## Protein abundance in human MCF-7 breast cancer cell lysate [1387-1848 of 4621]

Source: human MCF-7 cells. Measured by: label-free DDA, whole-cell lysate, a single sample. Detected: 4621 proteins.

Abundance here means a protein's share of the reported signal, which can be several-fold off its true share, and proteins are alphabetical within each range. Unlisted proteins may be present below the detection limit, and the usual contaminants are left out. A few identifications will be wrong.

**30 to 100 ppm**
Gene,Name
ABRACL,Costars family protein ABRACL
ACADSB,"Short/branched chain specific acyl-CoA dehydrogenase, mitochondrial"
ACOX3,Peroxisomal acyl-coenzyme A oxidase 3
ACSF3,"Malonate--CoA ligase ACSF3, mitochondrial"
AFDN,Afadin
AGO2,Protein argonaute-2
AIP,AH receptor-interacting protein
AKAP8,A-kinase anchor protein 8
ALDH16A1,Aldehyde dehydrogenase family 16 member A1
ANK3,Ankyrin-3
ANKFY1,Rabankyrin-5
ANXA4,Annexin A4
ANXA7,Annexin A7
AP1M1,AP-1 complex subunit mu-1
AP1S1,AP-1 complex subunit sigma-1A
AP3B1,AP-3 complex subunit beta-1
AP3M1,AP-3 complex subunit mu-1
AQR,RNA helicase aquarius
ARF4,ADP-ribosylation factor 4
ARF6,ADP-ribosylation factor 6
ARFGAP2,ADP-ribosylation factor GTPase-activating protein 2
ARL1,ADP-ribosylation factor-like protein 1
ARL6IP5,PRA1 family protein 3
ARRDC1,Arrestin domain-containing protein 1
ASAH1,Acid ceramidase
ASH2L,Set1/Ash2 histone methyltransferase complex subunit ASH2
ASMTL,Probable bifunctional dTTP/UTP pyrophosphatase/methyltransferase protein
ATG4B,Cysteine protease ATG4B
ATP13A1,Endoplasmic reticulum transmembrane helix translocase
ATP1B1,Sodium/potassium-transporting ATPase subunit beta-1
ATP2A3,Sarcoplasmic/endoplasmic reticulum calcium ATPase 3
ATP6V0D1,V-type proton ATPase subunit d 1
ATP6V1E1,V-type proton ATPase subunit E 1
ATP6V1G1,V-type proton ATPase subunit G 1
ATPAF1,ATP synthase mitochondrial F1 complex assembly factor 1
ATPAF2,ATP synthase mitochondrial F1 complex assembly factor 2
BAIAP2,BAR/IMD domain-containing adapter protein 2
BCAM,Basal cell adhesion molecule
BCCIP,BRCA2 and CDKN1A-interacting protein
BDH1,"D-beta-hydroxybutyrate dehydrogenase, mitochondrial"
BLMH,Bleomycin hydrolase
BPNT1,"3'(2'),5'-bisphosphate nucleotidase 1"
BPTF,Nucleosome-remodeling factor subunit BPTF
BRD4,Bromodomain-containing protein 4
C12orf57,Protein C10
C8orf82,UPF0598 protein C8orf82
CAPG,Macrophage-capping protein
CARM1,Histone-arginine methyltransferase CARM1
CARS1,"Cysteine--tRNA ligase, cytoplasmic"
CAST,Calpastatin
CCDC12,Coiled-coil domain-containing protein 12
CCDC6,Coiled-coil domain-containing protein 6
CD81,CD81 antigen
CDC73,Parafibromin
CDK13,Cyclin-dependent kinase 13
CDK5,Cyclin-dependent kinase 5
CDK5RAP3,CDK5 regulatory subunit-associated protein 3
CDKN2AIPNL,CDKN2AIP N-terminal-like protein
CDV3,Protein CDV3 homolog
CGN,Cingulin
CHCHD2P9,"Putative coiled-coil-helix-coiled-coil-helix domain-containing protein CHCHD2P9, mitochondrial"
CHERP,Calcium homeostasis endoplasmic reticulum protein
CHID1,Chitinase domain-containing protein 1
CHMP4B,Charged multivesicular body protein 4b
CHMP5,Charged multivesicular body protein 5
CHTOP,Chromatin target of PRMT1 protein
CLINT1,Clathrin interactor 1
CLPTM1,Putative lipid scramblase CLPTM1
CLUH,Clustered mitochondria protein homolog
CMPK1,UMP-CMP kinase
COLGALT1,Procollagen galactosyltransferase 1
COPG2,Coatomer subunit gamma-2
COPS5,COP9 signalosome complex subunit 5
COPS6,COP9 signalosome complex subunit 6
COPZ1,Coatomer subunit zeta-1
CORO7,Coronin-7
COTL1,Coactosin-like protein
CPNE1,Copine-1
CPSF3,Cleavage and polyadenylation specificity factor subunit 3
CRNKL1,Crooked neck-like protein 1
CRYZ,Quinone oxidoreductase
CSNK2A2,Casein kinase II subunit alpha'
CTCF,Transcriptional repressor CTCF
CTNNBL1,Beta-catenin-like protein 1
CTNND1,Catenin delta-1
CTPS2,CTP synthase 2
CTSL,Procathepsin L
CUL1,Cullin-1
CUL3,Cullin-3
CUL4B,Cullin-4B
CUX1,Homeobox protein cut-like 1
CWC15,Spliceosome-associated protein CWC15 homolog
CYB5R1,NADH-cytochrome b5 reductase 1
CYB5R3,NADH-cytochrome b5 reductase 3
DDAH1,"N(G),N(G)-dimethylarginine dimethylaminohydrolase 1"
DDX19A,ATP-dependent RNA helicase DDX19A
DENR,Density-regulated protein
DERA,Deoxyribose-phosphate aldolase
DHCR7,7-dehydrocholesterol reductase
DHFR,Dihydrofolate reductase
DHPS,Deoxyhypusine synthase
DHX16,Pre-mRNA-splicing factor ATP-dependent RNA helicase DHX16
DHX36,ATP-dependent DNA/RNA helicase DHX36
DIAPH1,Protein diaphanous homolog 1
DIDO1,Death-inducer obliterator 1
DNAJC2,DnaJ homolog subfamily C member 2
DNM2,Dynamin-2
DPP7,Dipeptidyl peptidase 2
DPY30,Protein dpy-30 homolog
DRG1,Developmentally-regulated GTP-binding protein 1
DTYMK,Thymidylate kinase
DUSP3,Dual specificity protein phosphatase 3
DYNC1LI2,Cytoplasmic dynein 1 light intermediate chain 2
EARS2,"Nondiscriminating glutamyl-tRNA synthetase EARS2, mitochondrial"
ECPAS,Proteasome adapter and scaffold protein ECM29
EFHD1,EF-hand domain-containing protein D1
EHMT2,Histone-lysine N-methyltransferase EHMT2
EIF2AK2,"Interferon-induced, double-stranded RNA-activated protein kinase"
EIF2B3,Translation initiation factor eIF2B subunit gamma
EIF2B5,Translation initiation factor eIF2B subunit epsilon
EIF4G2,Eukaryotic translation initiation factor 4 gamma 2
EMG1,Ribosomal RNA small subunit methyltransferase NEP1
EML4,Echinoderm microtubule-associated protein-like 4
ENDOG,"Endonuclease G, mitochondrial"
ENO2,Gamma-enolase
ENOPH1,Enolase-phosphatase E1
EPB41L2,Band 4.1-like protein 2
EPCAM,Epithelial cell adhesion molecule
EPS15,Epidermal growth factor receptor substrate 15
ERLIN2,Erlin-2
ESRP1,Epithelial splicing regulatory protein 1
ETHE1,"Persulfide dioxygenase ETHE1, mitochondrial"
EVL,Ena/VASP-like protein
EXOSC10,Exosome complex component 10
EXOSC7,Exosome complex component RRP42
F11R,Junctional adhesion molecule A
FABP5,Fatty acid-binding protein 5
FAM50A,Protein FAM50A
FAM98A,Protein FAM98A
FDX1,"Adrenodoxin, mitochondrial"
FIS1,Mitochondrial fission 1 protein
FLII,Protein flightless-1 homolog
FLYWCH2,FLYWCH family member 2
FUCA1,Tissue alpha-L-fucosidase
FUCA2,Plasma alpha-L-fucosidase
GADD45GIP1,Large ribosomal subunit protein mL64
GALE,UDP-glucose 4-epimerase
GATAD2A,Transcriptional repressor p66-alpha
GBA1,Lysosomal acid glucosylceramidase
GCDH,"Glutaryl-CoA dehydrogenase, mitochondrial"
GIPC1,PDZ domain-containing protein GIPC1
GLUL,Glutamine synthetase
GLYR1,Cytokine-like nuclear factor N-PAC
GMDS,"GDP-mannose 4,6 dehydratase"
GMPPB,Mannose-1-phosphate guanylyltransferase catalytic subunit beta
GMPR2,GMP reductase 2
GNAI2,Guanine nucleotide-binding protein G(i) subunit alpha-2
GNPDA1,Glucosamine-6-phosphate deaminase 1
GOLGA2,Golgin subfamily A member 2
GOLGA4,Golgin subfamily A member 4
GOLGB1,Golgin subfamily B member 1
GON7,EKC/KEOPS complex subunit GON7
GOT2,"Aspartate aminotransferase, mitochondrial"
GPHN,Gephyrin
GPKOW,G-patch domain and KOW motifs-containing protein
GPS1,COP9 signalosome complex subunit 1
GRHL2,Grainyhead-like protein 2 homolog
GSPT2,Eukaryotic peptide chain release factor GTP-binding subunit ERF3B
GTF3C4,General transcription factor 3C polypeptide 4
GYS1,"Glycogen [starch] synthase, muscle"
HDGFL2,Hepatoma-derived growth factor-related protein 2
HEBP1,Heme-binding protein 1
HEBP2,Heme-binding protein 2
HIBCH,"3-hydroxyisobutyryl-CoA hydrolase, mitochondrial"
HM13,Signal peptide peptidase
HMBS,Porphobilinogen deaminase
HMGCS1,"Hydroxymethylglutaryl-CoA synthase, cytoplasmic"
HMOX2,Heme oxygenase 2
HPDL,4-hydroxyphenylpyruvate dioxygenase-like protein
HSPA14,Heat shock 70 kDa protein 14
HSPA4L,Heat shock 70 kDa protein 4L
HSPBP1,Hsp70-binding protein 1
HUWE1,E3 ubiquitin-protein ligase HUWE1
IAH1,Isoamyl acetate-hydrolyzing esterase 1 homolog
IK,Protein Red
ILKAP,Integrin-linked kinase-associated serine/threonine phosphatase 2C
INF2,Inverted formin-2
IPO5,Importin-5
IRF2BPL,Probable E3 ubiquitin-protein ligase IRF2BPL
ITGB1,Integrin beta-1
JPT1,Jupiter microtubule associated homolog 1
KANK2,KN motif and ankyrin repeat domain-containing protein 2
KPNA3,Importin subunit alpha-4
KPNA6,Importin subunit alpha-7
KRI1,Protein KRI1 homolog
KRR1,KRR1 small subunit processome component homolog
LACTB2,Endoribonuclease LACTB2
LAMTOR2,Ragulator complex protein LAMTOR2
LARP7,La-related protein 7
LEO1,RNA polymerase-associated protein LEO1
LIMA1,LIM domain and actin-binding protein 1
LPP,Lipoma-preferred partner
LSM12,Protein LSM12
LSM14B,Protein LSM14 homolog B
LSM7,U6 snRNA-associated Sm-like protein LSm7
LSS,Lanosterol synthase
LUC7L,Putative RNA-binding protein Luc7-like 1
LYAR,Cell growth-regulating nucleolar protein
M6PR,Cation-dependent mannose-6-phosphate receptor
MAOB,Amine oxidase [flavin-containing] B
MAPK1,Mitogen-activated protein kinase 1
ME1,NADP-dependent malic enzyme
MEMO1,Protein MEMO1
MEPCE,7SK snRNA methylphosphate capping enzyme
MGST1,Microsomal glutathione S-transferase 1
MIX23,Protein MIX23
MOGS,Mannosyl-oligosaccharide glucosidase
MOV10,Helicase MOV-10
MPG,DNA-3-methyladenine glycosylase
MPI,Mannose-6-phosphate isomerase
MPST,3-mercaptopyruvate sulfurtransferase
MRE11,Double-strand break repair protein MRE11
MRPL1,Large ribosomal subunit protein uL1m
MRPL19,Large ribosomal subunit protein bL19m
MRPL21,Large ribosomal subunit protein bL21m
MRPL22,Large ribosomal subunit protein uL22m
MRPL24,Large ribosomal subunit protein uL24m
MRPL28,Large ribosomal subunit protein bL28m
MRPL37,Large ribosomal subunit protein mL37
MRPL38,Large ribosomal subunit protein mL38
MRPL44,Large ribosomal subunit protein mL44
MRPS17,Small ribosomal subunit protein uS17m
MRPS18B,Small ribosomal subunit protein mS40
MRPS2,Small ribosomal subunit protein uS2m
MRPS31,Small ribosomal subunit protein mS31
MRPS34,Small ribosomal subunit protein mS34
MRPS35,Small ribosomal subunit protein mS35
MSH2,DNA mismatch repair protein Msh2
MSRB2,"Methionine-R-sulfoxide reductase B2, mitochondrial"
MTHFD1L,"Monofunctional C1-tetrahydrofolate synthase, mitochondrial"
MVP,Major vault protein
MYBBP1A,Myb-binding protein 1A
MYEF2,Myelin expression factor 2
NAA10,N-alpha-acetyltransferase 10
NAGLU,Alpha-N-acetylglucosaminidase
NAPG,Gamma-soluble NSF attachment protein
NCAM2,Neural cell adhesion molecule 2
NCBP2,Nuclear cap-binding protein subunit 2
NCKAP1,Nck-associated protein 1
NDUFA8,NADH dehydrogenase [ubiquinone] 1 alpha subcomplex subunit 8
NDUFS2,"NADH dehydrogenase [ubiquinone] iron-sulfur protein 2, mitochondrial"
NELFA,Negative elongation factor A
NELFE,Negative elongation factor E
NFS1,Cysteine desulfurase
NIBAN2,Protein Niban 2
NIFK,MKI67 FHA domain-interacting nucleolar phosphoprotein
NIP7,60S ribosome subunit biogenesis protein NIP7 homolog
NMD3,60S ribosomal export protein NMD3
NMT1,Glycylpeptide N-tetradecanoyltransferase 1
NNT,"NAD(P) transhydrogenase, mitochondrial"
NOP10,H/ACA ribonucleoprotein complex subunit 3
NOSIP,Nitric oxide synthase-interacting protein
NR2C2AP,Nuclear receptor 2C2-associated protein
NR2F2,COUP transcription factor 2
NRCAM,Neuronal cell adhesion molecule
NRDC,Nardilysin
NTMT1,N-terminal Xaa-Pro-Lys N-methyltransferase 1
NUP214,Nuclear pore complex protein Nup214
NUP37,Nucleoporin Nup37
NUP50,Nuclear pore complex protein Nup50
NUP88,Nuclear pore complex protein Nup88
OGA,Protein O-GlcNAcase
OGFR,Opioid growth factor receptor
OGT,UDP-N-acetylglucosamine--peptide N-acetylglucosaminyltransferase 110 kDa subunit
OPA1,"Dynamin-like GTPase OPA1, mitochondrial"
OXSR1,Serine/threonine-protein kinase OSR1
PAAF1,Proteasomal ATPase-associated factor 1
PABPC4,Polyadenylate-binding protein 4
PACSIN3,Protein kinase C and casein kinase substrate in neurons protein 3
PARD6B,Partitioning defective 6 homolog beta
PARN,Poly(A)-specific ribonuclease PARN
PAXX,Protein PAXX
PCBP3,Poly(rC)-binding protein 3
PCYT1A,Choline-phosphate cytidylyltransferase A
PDXDC1,Pyridoxal-dependent decarboxylase domain-containing protein 1
PEA15,Astrocytic phosphoprotein PEA-15
PELP1,"Proline-, glutamic acid- and leucine-rich protein 1"
PEPD,Xaa-Pro dipeptidase
PES1,Pescadillo homolog
PFDN1,Prefoldin subunit 1
PGM3,Phosphoacetylglucosamine mutase
PICALM,Phosphatidylinositol-binding clathrin assembly protein
PIN1,Peptidyl-prolyl cis-trans isomerase NIMA-interacting 1
PIN4,Peptidyl-prolyl cis-trans isomerase NIMA-interacting 4
PIP4K2A,Phosphatidylinositol 5-phosphate 4-kinase type-2 alpha
PIR,Pirin
PITPNA,Phosphatidylinositol transfer protein alpha isoform
PLAA,Phospholipase A-2-activating protein
PLCB3,"1-phosphatidylinositol 4,5-bisphosphate phosphodiesterase beta-3"
PLCG1,"1-phosphatidylinositol 4,5-bisphosphate phosphodiesterase gamma-1"
PLOD3,Multifunctional procollagen lysine hydroxylase and glycosyltransferase LH3
PLPBP,Pyridoxal phosphate homeostasis protein
PLRG1,Pleiotropic regulator 1
PNPO,Pyridoxine-5'-phosphate oxidase
POFUT1,GDP-fucose protein O-fucosyltransferase 1
POLDIP2,Polymerase delta-interacting protein 2
POLDIP3,Polymerase delta-interacting protein 3
POLR1C,DNA-directed RNA polymerases I and III subunit RPAC1
POLR2B,DNA-directed RNA polymerase II subunit RPB2
POLR2D,DNA-directed RNA polymerase II subunit RPB4
POLR2I,DNA-directed RNA polymerase II subunit RPB9
PPIE,Peptidyl-prolyl cis-trans isomerase E
PPP1R10,Serine/threonine-protein phosphatase 1 regulatory subunit 10
PPP2R5D,Serine/threonine-protein phosphatase 2A 56 kDa regulatory subunit delta isoform
PRC1,Protein regulator of cytokinesis 1
PRKCI,Protein kinase C iota type
PRP4K,Serine/threonine-protein kinase PRP4 homolog
PRPSAP1,Phosphoribosyl pyrophosphate synthase-associated protein 1
PRRC2A,Protein PRRC2A
PSMD10,26S proteasome non-ATPase regulatory subunit 10
PSMG1,Proteasome assembly chaperone 1
PTPN11,Tyrosine-protein phosphatase non-receptor type 11
PUM3,Pumilio homolog 3
PURA,Transcriptional activator protein Pur-alpha
PUS1,Pseudouridylate synthase 1 homolog
PUS7,Pseudouridylate synthase 7 homolog
PYM1,Partner of Y14 and mago
RAB10,Ras-related protein Rab-10
RAB22A,Ras-related protein Rab-22A
RAB35,Ras-related protein Rab-35
RAB5B,Ras-related protein Rab-5B
RAVER1,Ribonucleoprotein PTB-binding 1
RBBP5,Retinoblastoma-binding protein 5
RBM10,RNA-binding protein 10
RBM12,RNA-binding protein 12
RBM12B,RNA-binding protein 12B
RBM17,Splicing factor 45
RBM42,RNA-binding protein 42
RBM47,RNA-binding protein 47
RBM5,RNA-binding protein 5
RBX1,E3 ubiquitin-protein ligase RBX1
RECQL,ATP-dependent DNA helicase Q1
RFC5,Replication factor C subunit 5
RING1,E3 ubiquitin-protein ligase RING1
RIOX1,Ribosomal oxygenase 1
RNF114,E3 ubiquitin-protein ligase RNF114
RNGTT,mRNA-capping enzyme
RPA2,Replication protein A 32 kDa subunit
RPP30,Ribonuclease P protein subunit p30
RPRD2,Regulation of nuclear pre-mRNA domain-containing protein 2
RPS27L,Ribosomal protein eS27-like
RPS29,Small ribosomal subunit protein uS14
RRM2B,Ribonucleoside-diphosphate reductase subunit M2 B
SAP30BP,SAP30-binding protein
SBDS,Ribosome maturation protein SBDS
SCAMP3,Secretory carrier-associated membrane protein 3
SDF2L1,Stromal cell-derived factor 2-like protein 1
SDF4,45 kDa calcium-binding protein
SDHAF2,"Succinate dehydrogenase assembly factor 2, mitochondrial"
SEC24C,Protein transport protein Sec24C
SEC61G,Protein transport protein Sec61 subunit gamma
SELENBP1,Methanethiol oxidase
SGPL1,Sphingosine-1-phosphate lyase 1
SGTA,Small glutamine-rich tetratricopeptide repeat-containing protein alpha
SH3BGRL3,SH3 domain-binding glutamic acid-rich-like protein 3
SHPK,Sedoheptulokinase
SLC4A1AP,Kanadaptin
SLTM,SAFB-like transcription modulator
SMAP,Small acidic protein
SMARCD2,SWI/SNF-related matrix-associated actin-dependent regulator of chromatin subfamily D member 2
SMARCE1,SWI/SNF-related matrix-associated actin-dependent regulator of chromatin subfamily E member 1
SMC2,Structural maintenance of chromosomes protein 2
SMC4,Structural maintenance of chromosomes protein 4
SNX1,Sorting nexin-1
SNX2,Sorting nexin-2
SNX27,Sorting nexin-27
SNX5,Sorting nexin-5
SNX6,Sorting nexin-6
SORT1,Sortilin
SP1,Transcription factor Sp1
SPCS2,Signal peptidase complex subunit 2
SPTBN2,"Spectrin beta chain, non-erythrocytic 2"
SPTLC1,Serine palmitoyltransferase 1
SRP19,Signal recognition particle 19 kDa protein
SRP68,Signal recognition particle subunit SRP68
SRPRB,Signal recognition particle receptor subunit beta
SRSF6,Serine/arginine-rich splicing factor 6
SSH3,Protein phosphatase Slingshot homolog 3
SSR4,Translocon-associated protein subunit delta
SSRP1,FACT complex subunit SSRP1
STAG2,Cohesin subunit SA-2
STAM,Signal transducing adapter molecule 1
STAM2,Signal transducing adapter molecule 2
STT3A,Dolichyl-diphosphooligosaccharide--protein glycosyltransferase subunit STT3A
STT3B,Dolichyl-diphosphooligosaccharide--protein glycosyltransferase subunit STT3B
STX8,Syntaxin-8
STXBP3,Syntaxin-binding protein 3
SUGT1,Protein SGT1 homolog
SULT2B1,Sulfotransferase 2B1
SUPT6H,Transcription elongation factor SPT6
TARS2,"Threonine--tRNA ligase, mitochondrial"
TBCD,Tubulin-specific chaperone D
TBK1,Serine/threonine-protein kinase TBK1
TBL1X,F-box-like/WD repeat-containing protein TBL1X
TBL1XR1,F-box-like/WD repeat-containing protein TBL1XR1
TBRG4,FAST kinase domain-containing protein 4
TCOF1,Treacle protein
THBS1,Thrombospondin-1
THEM6,Protein THEM6
THOC1,THO complex subunit 1
THOC2,THO complex subunit 2
THOC5,THO complex subunit 5
THOC6,THO complex subunit 6
TIA1,Cytotoxic granule associated RNA binding protein TIA1
TIMM44,Mitochondrial import inner membrane translocase subunit TIM44
TJP1,Tight junction protein 1
TK1,"Thymidine kinase, cytosolic"
TM9SF3,Transmembrane 9 superfamily member 3
TM9SF4,Transmembrane 9 superfamily member 4
TMEM205,Transmembrane protein 205
TNKS1BP1,182 kDa tankyrase-1-binding protein
TOM1L2,TOM1-like protein 2
TOMM22,Mitochondrial import receptor subunit TOM22 homolog
TOMM6,Mitochondrial import receptor subunit TOM6 homolog
TOMM70,Mitochondrial import receptor subunit TOM70
TOR1A,Torsin-1A
TOR1AIP1,Torsin-1A-interacting protein 1
TP53BP1,TP53-binding protein 1
TPBG,Trophoblast glycoprotein
TPP2,Tripeptidyl-peptidase 2
TRIR,Telomerase RNA component interacting RNase
TRNT1,"CCA tRNA nucleotidyltransferase 1, mitochondrial"
TRPS1,Zinc finger transcription factor Trps1
TSR1,Pre-rRNA-processing protein TSR1 homolog
TTC1,Tetratricopeptide repeat protein 1
U2SURP,U2 snRNP-associated SURP motif-containing protein
UBE2K,Ubiquitin-conjugating enzyme E2 K
UBQLN4,Ubiquilin-4
UBR7,Putative E3 ubiquitin-protein ligase UBR7
UBXN4,UBX domain-containing protein 4
UCHL3,Ubiquitin carboxyl-terminal hydrolase isozyme L3
UFL1,E3 UFM1-protein ligase 1
UMPS,Uridine 5'-monophosphate synthase
USP15,Ubiquitin carboxyl-terminal hydrolase 15
USP8,Ubiquitin carboxyl-terminal hydrolase 8
VAV2,Guanine nucleotide exchange factor VAV2
VDAC3,Non-selective voltage-gated ion channel VDAC3
VMP1,Vacuole membrane protein 1
VPS28,Vacuolar protein sorting-associated protein 28 homolog
VPS29,Vacuolar protein sorting-associated protein 29
WDHD1,WD repeat and HMG-box DNA-binding protein 1
WDR12,Ribosome biogenesis protein WDR12
XPNPEP3,Xaa-Pro aminopeptidase 3
XPO5,Exportin-5
XRCC1,DNA repair protein XRCC1
ZC3H11A,Zinc finger CCCH domain-containing protein 11A
ZC3H15,Zinc finger CCCH domain-containing protein 15
ZMYND8,MYND-type zinc finger-containing chromatin reader ZMYND8
ZNF217,Zinc finger protein 217
ZNF326,DBIRD complex subunit ZNF326
ZNRD2,Protein ZNRD2
ZYX,Zyxin